## Drosophila melanogaster Dmel\CG9921, RE16337p

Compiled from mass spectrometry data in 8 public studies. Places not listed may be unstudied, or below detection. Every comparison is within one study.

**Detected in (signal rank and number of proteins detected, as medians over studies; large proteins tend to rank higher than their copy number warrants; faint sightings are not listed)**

• flight muscle | #1000 of 2200 (1 study)
• testis | #2100 of 5700 (1 study)
• head | #3100 of 5800 (2 studies, 2700 to 3600)
• larva | #3300 of 5100 (2 studies, 3000 to 3500)

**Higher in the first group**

• heterozygous dilp1 mutation vs mtDNA mutator alone — whole third instar Drosophila melanogaster larvae — 1.6-fold (n=4)

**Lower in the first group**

• P. entomophila infection (6 h) vs uninfected — dissected guts of adult male Drosophila melanogaster — 1.9-fold (n=5)
• P. entomophila infection (16 h) vs uninfected — dissected guts of adult male Drosophila melanogaster — 2.2-fold (n=5)
• P. entomophila infection (16 h) vs uninfected — dissected guts of adult female Drosophila melanogaster — 2.7-fold (n=5)
• salm knockdown vs wild type — indirect flight muscles of adult Drosophila melanogaster — 4.4-fold (n=2)

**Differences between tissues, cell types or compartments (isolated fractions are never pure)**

• jump muscle vs flight muscle — Drosophila melanogaster — 12-fold lower (n=2)